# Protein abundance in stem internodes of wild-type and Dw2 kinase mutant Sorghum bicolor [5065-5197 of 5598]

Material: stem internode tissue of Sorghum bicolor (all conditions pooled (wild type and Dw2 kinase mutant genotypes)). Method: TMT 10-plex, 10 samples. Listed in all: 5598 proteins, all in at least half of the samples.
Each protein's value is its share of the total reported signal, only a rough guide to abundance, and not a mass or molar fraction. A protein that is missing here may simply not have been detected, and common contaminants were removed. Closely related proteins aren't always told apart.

- Sobic.001G315800.1 – Arabidopsis NAD(P)-binding Rossmann-fold superfamily protein Rice shikimate/quinate 5-dehydrogenase, putative, expressed; 9.7 ppm
- Sobic.002G302000.1 – Arabidopsis xyloglucan endotransglucosylase/hydrolase 32 Rice glycosyl hydrolases family 16, putative, expressed; 9.7 ppm
- Sobic.001G151200.1 – Arabidopsis C2 calcium/lipid-binding plant phosphoribosyltransferase family protein Rice anthranilate phosphoribosyltransferase, putative, expressed; 9.6 ppm
- Sobic.001G187800.1 – Arabidopsis Galactose mutarotase-like superfamily protein Rice aldose 1-epimerase, putative, expressed; 9.6 ppm
- Sobic.006G081500.2 – Arabidopsis Protein kinase superfamily protein Rice receptor-like kinase, putative, expressed; 9.6 ppm
- Sobic.001G194900.3 – Arabidopsis electron-transfer flavoprotein:ubiquinone oxidoreductase Rice FAD dependent oxidoreductase domain containing protein, expressed; 9.6 ppm
- Sobic.005G104500.2 – Arabidopsis phosphatidylinositol 4-OH kinase beta1 Rice phosphatidylinositol kinase, putative, expressed; 9.6 ppm
- Sobic.005G036700.3 – Arabidopsis Rice expressed protein; 9.6 ppm
- Sobic.003G014900.8 – Arabidopsis Rice expressed protein; 9.6 ppm
- Sobic.010G057300.1 – Arabidopsis Raffinose synthase family protein Rice uncharacterized glycosyltransferase, putative, expressed; 9.5 ppm
- Sobic.002G137200.2 – Arabidopsis C2H2-like zinc finger protein Rice ZOS9-21 - C2H2 zinc finger protein, expressed; 9.5 ppm
- Sobic.001G408400.1 – Arabidopsis Phosphatidic acid phosphatase (PAP2) family protein Rice phosphatase, putative, expressed; 9.5 ppm
- Sobic.004G152000.1 – Arabidopsis Replication factor-A protein 1-related Rice RPA1C - Putative single-stranded DNA binding complex subunit 1, expressed; 9.5 ppm
- Sobic.009G194200.1 – Arabidopsis Cellulose-synthase-like C12 Rice CSLC7 - cellulose synthase-like family C, expressed; 9.5 ppm
- Sobic.001G464600.1 – Arabidopsis formin homology 1 Rice formin-like protein 6 precursor, putative, expressed; 9.5 ppm
- Sobic.003G201400.3 – Arabidopsis HSP20-like chaperones superfamily protein Rice hsp20/alpha crystallin family protein, putative, expressed; 9.5 ppm
- Sobic.006G194400.1 – Arabidopsis Cyclin family protein Rice cyclin-T1-4, putative, expressed; 9.5 ppm
- Sobic.009G236100.1 – Arabidopsis 3-ketoacyl-CoA synthase 4 Rice 3-ketoacyl-CoA synthase, putative, expressed; 9.5 ppm
- Sobic.002G253600.1 – Arabidopsis RNA-binding KH domain-containing protein Rice KH domain-containing protein, putative, expressed; 9.4 ppm
- Sobic.004G270200.2 – Arabidopsis Protein kinase superfamily protein Rice CPuORF20 - conserved peptide uORF-containing transcript, expressed; 9.4 ppm
- Sobic.002G360500.1 – Arabidopsis Protein of unknown function (DUF620) Rice expressed protein; 9.4 ppm
- Sobic.003G437600.4 – Arabidopsis thioredoxin Y1 Rice thioredoxin, putative, expressed; 9.4 ppm
- Sobic.003G325700.1 – Arabidopsis Rice expressed protein; 9.4 ppm
- Sobic.008G009600.1 – Arabidopsis dsRNA-binding domain-like superfamily protein Rice double-stranded RNA binding motif containing protein, expressed; 9.4 ppm
- Sobic.003G026600.1 – Arabidopsis PEBP (phosphatidylethanolamine-binding protein) family protein Rice osFTL8 FT-Like8 homologous to Flowering Locus T gene; 9.4 ppm
- Sobic.005G044800.1 – Arabidopsis alpha/beta-Hydrolases superfamily protein Rice hydrolase, alpha/beta fold family domain containing protein, expressed; 9.4 ppm
- Sobic.002G317200.3 – Arabidopsis Met-10+ like family protein / kelch repeat-containing protein Rice uncharacterized ACR, COG1590 family protein, expressed; 9.4 ppm
- Sobic.003G438900.1 – Arabidopsis Regulator of chromosome condensation (RCC1) family with FYVE zinc finger domain Rice FYVE zinc finger domain containing protein, expressed; 9.3 ppm
- Sobic.004G146800.1 – Arabidopsis plant U-box 9 Rice spotted leaf 11, putative, expressed; 9.3 ppm
- Sobic.001G390800.8 – Arabidopsis TGACG motif-binding factor 6 Rice transcription factor HBP-1b, putative, expressed; 9.3 ppm
- Sobic.002G076866.1 – Arabidopsis Protein of unknown function (DUF630 and DUF632) Rice DUF630/DUF632 domains containing protein, putative, expressed; 9.3 ppm
- Sobic.001G080200.1 – Arabidopsis Peroxidase superfamily protein Rice peroxidase precursor, putative, expressed; 9.3 ppm
- Sobic.010G130200.1 – Arabidopsis lipid-binding serum glycoprotein family protein Rice BPI/LBP family protein At3g20270 precursor, putative, expressed; 9.3 ppm
- Sobic.002G189100.1 – Arabidopsis glycosyl hydrolase family 81 protein Rice beta-glucan-binding protein 4, putative, expressed; 9.2 ppm
- Sobic.003G044100.2 – Arabidopsis Ribosomal protein L18ae family Rice 60S ribosomal protein L18a-1, putative, expressed; 9.2 ppm
- Sobic.001G007400.1 – Arabidopsis RNA-binding (RRM/RBD/RNP motifs) family protein Rice RNA recognition motif containing protein, putative, expressed; 9.2 ppm
- Sobic.003G205200.1 – Arabidopsis Rice expressed protein; 9.1 ppm
- Sobic.003G381700.2 – Arabidopsis Protein of unknown function, DUF647 Rice DUF647 domain containing protein, putative, expressed; 9.1 ppm
- Sobic.009G055600.1 – Arabidopsis hercules receptor kinase 1 Rice TKL_IRAK_CrRLK1L-1.10 - The CrRLK1L-1 subfamily has homology to the CrRLK1L homolog, expressed; 9.1 ppm
- Sobic.003G045700.1 – Arabidopsis pleiotropic drug resistance 4 Rice pleiotropic drug resistance protein, putative, expressed; 9.1 ppm
- Sobic.006G200800.1 – Arabidopsis phosphoribulokinase Rice phosphoribulokinase/Uridine kinase family protein, expressed; 9.1 ppm
- Sobic.006G244300.1 – Arabidopsis golgin candidate 2 Rice expressed protein; 9.1 ppm
- Sobic.007G125700.1 – Arabidopsis NHL domain-containing protein Rice NHL repeat-containing protein, putative, expressed; 9.1 ppm
- Sobic.001G161300.1 – Arabidopsis Bacterial sec-independent translocation protein mttA/Hcf106 Rice mttA/Hcf106 family protein, putative, expressed; 9.1 ppm
- Sobic.004G068500.1 – Arabidopsis Ubiquitin system component Cue protein Rice CUE domain containing protein, expressed; 9 ppm
- Sobic.001G154600.1 – Arabidopsis GCK domain-containing protein Rice expressed protein; 9 ppm
- Sobic.003G328700.1 – Arabidopsis Eukaryotic rpb5 RNA polymerase subunit family protein Rice DNA-directed RNA polymerases I, II, and III subunit RPABC1, putative, expressed; 9 ppm
- Sobic.002G283900.1 – Arabidopsis Protein of unknown function (DUF674) Rice expressed protein; 9 ppm
- Sobic.009G260500.2 – Arabidopsis Tetratricopeptide repeat (TPR)-like superfamily protein Rice tetratricopeptide repeat containing protein, putative, expressed; 9 ppm
- Sobic.008G021300.1 – Arabidopsis SMAD/FHA domain-containing protein Rice FHA domain containing protein, putative, expressed; 9 ppm
- Sobic.004G259800.1 – Arabidopsis glucose-6-phosphate acetyltransferase 1 Rice acetyltransferase, GNAT family, putative, expressed; 8.9 ppm
- Sobic.001G231500.2 – Arabidopsis Rice ubiquitin family protein, putative, expressed; 8.9 ppm
- Sobic.002G325400.1 – Arabidopsis Rice NUC153 domain containing protein, expressed; 8.9 ppm
- Sobic.001G084600.1 – Arabidopsis UDP-Glycosyltransferase superfamily protein Rice UDP-glucoronosyl and UDP-glucosyl transferase domain containing protein, expressed; 8.9 ppm
- Sobic.002G005800.4 – Arabidopsis Protein kinase superfamily protein with octicosapeptide/Phox/Bem1p domain Rice protein kinase domain containing protein, expressed; 8.9 ppm
- Sobic.001G422700.1 – Arabidopsis RING/U-box superfamily protein Rice zinc finger, C3HC4 type domain containing protein, expressed; 8.9 ppm
- Sobic.001G222400.8 – Arabidopsis no pollen germination related 2 Rice tetratricopeptide repeat domain containing protein, expressed; 8.9 ppm
- Sobic.001G094200.1 – Arabidopsis Rice calcium homeostasis regulator CHoR1, putative, expressed; 8.9 ppm
- Sobic.010G265300.2 – Arabidopsis P-loop containing nucleoside triphosphate hydrolases superfamily protein Rice AAA-type ATPase family protein, putative, expressed; 8.8 ppm
- Sobic.001G397500.1 – Arabidopsis acyl-activating enzyme 7 Rice AMP-binding enzyme, putative, expressed; 8.8 ppm
- Sobic.004G323800.1 – Arabidopsis Peptide chain release factor 2 Rice peptide chain release factor protein, putative, expressed; 8.8 ppm
- Sobic.004G218900.1 – Arabidopsis Long-chain fatty alcohol dehydrogenase family protein Rice alcohol oxidase, putative, expressed; 8.8 ppm
- Sobic.004G165700.1 – Arabidopsis Iron-sulphur cluster biosynthesis family protein Rice expressed protein; 8.8 ppm
- Sobic.004G354400.1 – Arabidopsis Rice expressed protein; 8.8 ppm
- Sobic.004G075700.1 – Arabidopsis methyl-CPG-binding domain 9 Rice PHD-finger domain containing protein, putative, expressed; 8.8 ppm
- Sobic.006G161300.1 – Arabidopsis beta vacuolar processing enzyme Rice vacuolar-processing enzyme precursor, putative, expressed; 8.8 ppm
- Sobic.008G173900.2 – Arabidopsis BRI1 suppressor 1 (BSU1)-like 2 Rice serine/threonine-protein phosphatase BSL2, putative, expressed; 8.8 ppm
- Sobic.002G196200.1 – Arabidopsis TIFY domain/Divergent CCT motif family protein Rice ZIM motif family protein, expressed; 8.8 ppm
- Sobic.010G236200.1 – Arabidopsis structural maintenance of chromosomes 5 Rice RecF/RecN/SMC N terminal domain containing protein, expressed; 8.7 ppm
- Sobic.001G328000.7 – Arabidopsis Phenazine biosynthesis PhzC/PhzF protein Rice phenazine biosynthesis protein, putative, expressed; 8.7 ppm
- Sobic.010G077100.1 – Arabidopsis aminoalcoholphosphotransferase 1 Rice CDP-alcohol phosphatidyltransferase, putative, expressed; 8.7 ppm
- Sobic.003G121300.1 – Arabidopsis Rice expressed protein; 8.7 ppm
- Sobic.009G142000.2 – Arabidopsis zinc ion binding; 8.7 ppm
- Sobic.010G020300.1 – Arabidopsis AAA-type ATPase family protein Rice spastin, putative, expressed; 8.7 ppm
- Sobic.003G424500.1 – Arabidopsis Rice expressed protein; 8.7 ppm
- Sobic.001G376900.2 – Arabidopsis U3 ribonucleoprotein (Utp) family protein Rice utp14 protein, putative, expressed; 8.7 ppm
- Sobic.010G184100.1 – Arabidopsis Mitochondrial substrate carrier family protein Rice mitochondrial carrier protein, putative, expressed; 8.7 ppm
- Sobic.010G170400.3 – Arabidopsis cytochrome P450, family 711, subfamily A, polypeptide 1 Rice cytochrome P450, putative, expressed; 8.7 ppm
- Sobic.001G427300.1 – Arabidopsis sulfoquinovosyldiacylglycerol 2 Rice glycosyl transferase, group 1 domain containing protein, expressed; 8.7 ppm
- Sobic.010G018800.1 – Arabidopsis binding Rice impaired sucrose induction 1, putative, expressed; 8.7 ppm
- Sobic.001G272600.2 – Arabidopsis LRR and NB-ARC domains-containing disease resistance protein Rice powdery mildew resistance protein PM3b, putative, expressed; 8.6 ppm
- Sobic.005G014300.2 – Arabidopsis Protein of unknown function (DUF3133) Rice expressed protein; 8.6 ppm
- Sobic.002G076100.1 – Arabidopsis G-box binding factor 1 Rice transcription factor, putative, expressed; 8.6 ppm
- Sobic.010G231700.2 – Arabidopsis Rice expressed protein; 8.6 ppm
- Sobic.009G136900.1 – Arabidopsis Major facilitator superfamily protein Rice peptide transporter PTR2, putative, expressed; 8.6 ppm
- Sobic.006G143200.1 – Arabidopsis P-loop containing nucleoside triphosphate hydrolases superfamily protein Rice DEAD-box ATP-dependent RNA helicase, putative, expressed; 8.6 ppm
- Sobic.003G412400.2 – Arabidopsis Prefoldin chaperone subunit family protein Rice prefoldin subunit family protein, expressed; 8.6 ppm
- Sobic.005G103300.1 – Arabidopsis alcohol dehydrogenase 1 Rice dehydrogenase, putative, expressed; 8.6 ppm
- Sobic.010G202600.1 – Arabidopsis RING/U-box superfamily protein Rice zinc finger, C3HC4 type domain containing protein, expressed; 8.6 ppm
- Sobic.004G210800.2 – Arabidopsis Rice iron-stress related protein, putative, expressed; 8.6 ppm
- Sobic.008G046600.1 – Arabidopsis VIRE2-interacting protein 1 Rice bZIP transcription factor domain containing protein, expressed; 8.5 ppm
- Sobic.010G067700.2 – Arabidopsis Rice expressed protein; 8.5 ppm
- Sobic.007G044400.2 – Arabidopsis Plant VAMP (vesicle-associated membrane protein) family protein Rice MSP domain containing protein, expressed; 8.5 ppm
- Sobic.010G013100.1 – Arabidopsis Rice expressed protein; 8.5 ppm
- Sobic.003G374000.1 – Arabidopsis ubiquitin family protein Rice ubiquitin-like domain-containing CTD phosphatase 1, putative, expressed; 8.5 ppm
- Sobic.002G280600.3 – Arabidopsis hydroxyproline-rich glycoprotein family protein Rice hydroxyproline-rich glycoprotein family protein, putative, expressed; 8.5 ppm
- Sobic.002G142500.2 – Arabidopsis Rice expressed protein; 8.5 ppm
- Sobic.004G155600.6 – Arabidopsis DNAJ heat shock N-terminal domain-containing protein Rice dnaJ domain containing protein, expressed; 8.5 ppm
- Sobic.006G053100.1 – Arabidopsis YELLOW STRIPE like 6 Rice transposon protein, putative, unclassified, expressed; 8.5 ppm
- Sobic.010G033400.1 – Arabidopsis PRP38 family protein Rice splicing factor, putative, expressed; 8.4 ppm
- Sobic.009G091800.1 – Arabidopsis plastid transcriptionally active 16 Rice PTAC16, putative, expressed; 8.4 ppm
- Sobic.002G196350.2 – Arabidopsis plant UBX domain-containing protein 2 Rice UBX domain containing protein, expressed; 8.4 ppm
- Sobic.005G023900.1 – Arabidopsis Protein kinase superfamily protein Rice expressed protein; 8.4 ppm
- Sobic.006G054700.1 – Arabidopsis Protein kinase superfamily protein Rice serine/threonine-protein kinase NAK, putative, expressed; 8.4 ppm
- Sobic.009G251100.2 – Arabidopsis tetratricopetide-repeat thioredoxin-like 1 Rice TTL1, putative, expressed; 8.4 ppm
- Sobic.004G199000.2 – Arabidopsis ferredoxin-related Rice expressed protein; 8.3 ppm
- Sobic.007G165300.1 – Arabidopsis BET1P/SFT1P-like protein 14A Rice SNARE domain containing protein, putative, expressed; 8.3 ppm
- Sobic.001G331900.1 – Arabidopsis Rice expressed protein; 8.3 ppm
- Sobic.010G228400.1 – Arabidopsis RING/U-box superfamily protein Rice zinc finger, C3HC4 type, domain containing protein, expressed; 8.3 ppm
- Sobic.004G237700.2 – Arabidopsis DCD (Development and Cell Death) domain protein Rice N-rich protein, putative, expressed; 8.3 ppm
- Sobic.010G270300.1 – Arabidopsis Rhodanese/Cell cycle control phosphatase superfamily protein Rice rhodanese-like domain containing protein, putative, expressed; 8.3 ppm
- Sobic.008G097100.1 – Arabidopsis alpha/beta-Hydrolases superfamily protein Rice hydrolase, alpha/beta fold family domain containing protein, expressed; 8.3 ppm
- Sobic.001G105500.1 – Arabidopsis Chaperone DnaJ-domain superfamily protein Rice heat shock protein DnaJ, putative, expressed; 8.2 ppm
- Sobic.003G341400.1 – Arabidopsis sorting nexin 2B Rice phox domain-containing protein, putative, expressed; 8.2 ppm
- Sobic.003G351000.1 – Arabidopsis Ribosomal protein L36e family protein Rice 60S ribosomal protein L36-2, putative, expressed; 8.2 ppm
- Sobic.009G187400.1 – Arabidopsis HSP20-like chaperones superfamily protein Rice heat shock protein, putative, expressed; 8.1 ppm
- Sobic.008G057100.2 – Arabidopsis Eukaryotic aspartyl protease family protein Rice eukaryotic aspartyl protease domain containing protein, expressed; 8.1 ppm
- Sobic.008G113600.2 – Arabidopsis glutathione synthetase 2 Rice glutathione synthetase, chloroplast precursor, putative, expressed; 8.1 ppm
- Sobic.006G209500.3 – Arabidopsis Transcription initiation factor TFIIE, beta subunit Rice transcription initiation factor IIE subunit beta, putative, expressed; 8.1 ppm
- Sobic.001G176700.1 – Arabidopsis CBS domain-containing protein / transporter associated domain-containing protein Rice CBS domain containing protein, expressed; 8.1 ppm
- Sobic.002G394200.1 – Arabidopsis DNA/RNA helicase protein Rice SWI/SNF-related matrix-associated actin-dependent regulator of chromatin subfamily A, putative, expressed; 8 ppm
- Sobic.003G230000.2 – Arabidopsis Protein kinase superfamily protein Rice serine/threonine-protein kinase, putative, expressed; 8 ppm
- Sobic.003G114700.1 – Arabidopsis Protein kinase superfamily protein Rice NAK-like ser/thr protein kinase, putative, expressed; 8 ppm
- Sobic.003G219100.2 – Arabidopsis Rice expressed protein; 8 ppm
- Sobic.007G116800.1 – Arabidopsis polygalacturonase 2 Rice BURP domain containing protein, expressed; 7.9 ppm
- Sobic.003G359300.1 – Arabidopsis ARID/BRIGHT DNA-binding domain; 7.9 ppm
- Sobic.006G163300.3 – Arabidopsis aldehyde dehydrogenase 3F1 Rice aldehyde dehydrogenase, putative, expressed; 7.9 ppm
- Sobic.009G113700.1 – Arabidopsis Peroxidase superfamily protein Rice peroxidase precursor, putative, expressed; 7.9 ppm
- Sobic.003G423600.2 – Arabidopsis Protein kinase family protein with ARM repeat domain Rice expressed protein; 7.9 ppm
- Sobic.002G373600.1 – Arabidopsis inter-alpha-trypsin inhibitor heavy chain-related Rice von Willebrand factor type A domain containing protein, expressed; 7.9 ppm
- Sobic.001G098900.1 – Arabidopsis syntaxin of plants 111 Rice syntaxin-related protein, putative, expressed; 7.9 ppm
- Sobic.001G338100.1 – Arabidopsis Rice expressed protein; 7.9 ppm
- Sobic.004G317900.1 – Arabidopsis Heavy metal transport/detoxification superfamily protein Rice expressed protein; 7.8 ppm